NAGA, Alpha-galactosidase in Equus caballus

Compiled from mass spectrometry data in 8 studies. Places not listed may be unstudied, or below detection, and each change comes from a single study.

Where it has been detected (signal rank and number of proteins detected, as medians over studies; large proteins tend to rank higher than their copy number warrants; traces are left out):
  yolk sac fluid — rank 180 of 660 (1 study)
  myofibroblasts — rank 660 of 3200 (1 study)
  superficial digital flexor tendon — rank 1100 of 4600 (1 study)
  common digital extensor tendon — rank 990 of 3800 (1 study)
  deep digital flexor tendon — rank 1100 of 3900 (1 study)
  left atrium — rank 1100 of 3100 (3 studies, 1100 to 2700)
  articular cartilage — rank 1200 of 3000 (1 study)
  endometrium — rank 1200 of 2000 (1 study)
  right atrium — rank 1900 of 3900 (2 studies, 1000 to 2700)
  left ventricle — rank 1900 of 3600 (2 studies, 1100 to 2700)
  right ventricle — rank 2800 of 4600 (1 study)